## Pseudomonas aeruginosa PA1830 SCP2 domain-containing protein

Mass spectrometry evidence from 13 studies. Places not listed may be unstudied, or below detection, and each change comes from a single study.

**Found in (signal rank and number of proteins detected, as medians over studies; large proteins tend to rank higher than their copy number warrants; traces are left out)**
* intracellular in epithelial cells (Pseudomonas aeruginosa with Homo sapiens): #320 of 4200 (1 study)
* cultured cells: #310 of 2800 (11 studies, middle half 170 to 390)
* cultured cells (Pseudomonas aeruginosa with Pseudomonas phage phiKZ): #1700 of 3300 (1 study)

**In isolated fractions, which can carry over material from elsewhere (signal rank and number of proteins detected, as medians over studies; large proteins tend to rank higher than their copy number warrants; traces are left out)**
* cultured cells, soluble fraction: #120 of 2200 (1 study)
* cultured cells, extracellular vesicles: #170 of 1800 (1 study)

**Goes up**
* hydrogen peroxide (2 h) vs untreated 2 h control — Pseudomonas aeruginosa clinical isolate LESB58 grown in cation-adjusted Mueller-Hinton broth — 1.8× (n=4)

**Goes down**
* carbenicillin (4 h) vs untreated 4 h control — Pseudomonas aeruginosa clinical isolate LESB58 grown in cation-adjusted Mueller-Hinton broth — 1.6× (n=4)
* piperacillin (4 h) vs untreated 4 h control — Pseudomonas aeruginosa clinical isolate LESB58 grown in cation-adjusted Mueller-Hinton broth — 1.5× (n=4)
* oxaborole-resistant mutant 5 vs wild type — Pseudomonas aeruginosa cultured in LB medium to early stationary phase — 1.5× (n=4)
* oxaborole-resistant mutant 10 vs wild type — Pseudomonas aeruginosa cultured in LB medium to early stationary phase — 1.8× (n=4)
* oxaborole-resistant mutant 11 vs wild type — Pseudomonas aeruginosa cultured in LB medium to early stationary phase — 2.1× (n=4)